## RTNLB5 (Reticulon-like protein B5) in Arabidopsis thaliana [O82352]

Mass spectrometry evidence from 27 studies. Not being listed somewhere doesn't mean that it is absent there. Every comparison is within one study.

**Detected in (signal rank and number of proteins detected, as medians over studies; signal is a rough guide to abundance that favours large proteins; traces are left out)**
root; #1300 of 6600 (5 studies, 730 to 1900)
mature pollen; #1000 of 3700 (1 study)
whole plant; #1900 of 6500 (3 studies, 930 to 3600)
shoot; #1800 of 5200 (4 studies, 1500 to 2100)
seedling; #1900 of 3800 (7 studies, 1500 to 4600)
leaf; #1800 of 2600 (1 study)
rosette; #2500 of 4600 (2 studies, 2100 to 2800)
cultured cells; #2500 of 4700 (2 studies, 880 to 4200)
cell suspension culture; #2600 of 4800 (1 study)
seed; #3800 of 7800 (1 study)

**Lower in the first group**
gun1-101 clpc1 double mutant (20 days) vs wild type (11 days), in seedlings of Arabidopsis thaliana Col-0: 2.8-fold (n=3)
carbon starvation vs control with carbon, in atg7 knockout, in Arabidopsis thaliana plants: 1.9-fold (n=4)

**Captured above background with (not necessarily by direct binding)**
CASP1-TurboID vs cytosolic TurboID, in streptavidin pull-downs from roots of Arabidopsis thaliana seedlings fed biotin: 12-fold (n=3)
CASP1-TurboID vs plasma membrane TurboID (SYP122), in streptavidin pull-downs from roots of Arabidopsis thaliana seedlings fed biotin: 9.4-fold (n=3)
TurboID-YFP-REM1.2 vs Col-0 without TurboID, both in 0.5 M sorbitol for 15 min, in streptavidin pull-downs of biotinylated proteins from five-day-old Arabidopsis thaliana seedlings: quantified only in REM1.2 sorbitol (n=3)
TurboID-ROP6 pull-down vs TurboID-YFP alone, both mock-treated, in streptavidin pull-downs from 7-day-old Arabidopsis thaliana seedlings expressing TurboID-Venus-ROP6 vs streptavidin pull-downs from 7-day-old Arabidopsis thaliana seedlings expressing TurboID-YFP: 4-fold (n=3)

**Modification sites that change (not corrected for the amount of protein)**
S31 phosphorylation (O82352): phosphite vs phosphate-starved, in Arabidopsis thaliana suspension cell cultures: 3.1-fold higher (n=3)
S31 phosphorylation (O82352): phosphate vs phosphite, in Arabidopsis thaliana suspension cell cultures: 3.9-fold lower (n=3)
S32 phosphorylation (O82352): phosphite vs phosphate-starved, in Arabidopsis thaliana suspension cell cultures: 3.4-fold higher (n=3)
S32 phosphorylation (O82352): phosphate vs phosphite, in Arabidopsis thaliana suspension cell cultures: 4.4-fold lower (n=3)